## Tc00.1047053507681.60 PHD finger-like domain-containing protein 5A in Trypanosoma cruzi [Q4DW45]

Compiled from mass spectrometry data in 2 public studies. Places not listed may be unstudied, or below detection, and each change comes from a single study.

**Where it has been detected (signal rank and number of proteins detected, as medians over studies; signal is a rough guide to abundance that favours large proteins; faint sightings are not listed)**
  cultured cells (Trypanosoma cruzi with Rattus norvegicus) | #1700 of 3100 (1 study)
  cultured cells | #2100 of 3200 (1 study)
  epimastigotes | #5100 of 7500 (1 study)

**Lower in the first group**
  metacyclic trypomastigotes vs epimastigotes [Trypanosoma cruzi Sylvio X10 metacyclic trypomastigotes purified from culture vs Trypanosoma cruzi Sylvio X10 epimastigotes from axenic culture]: 1.8× (n=4)